== Arabidopsis thaliana TBL41 Protein trichome birefringence-like 41 ==

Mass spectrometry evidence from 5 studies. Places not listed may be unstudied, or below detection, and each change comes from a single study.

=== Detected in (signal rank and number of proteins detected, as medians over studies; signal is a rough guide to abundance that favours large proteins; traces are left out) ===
• leaf | rank 1800 of 4300 (1 study)
• embryo | rank 1200 of 1900 (1 study)
• whole plant | rank 4700 of 10000 (1 study)
• seed | rank 5000 of 7800 (1 study)

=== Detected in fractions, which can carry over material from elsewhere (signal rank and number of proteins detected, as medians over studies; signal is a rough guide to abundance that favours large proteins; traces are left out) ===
• leaf apoplast, apoplastic fluid (Arabidopsis thaliana with Albugo candida) | rank 490 of 2000 (1 study)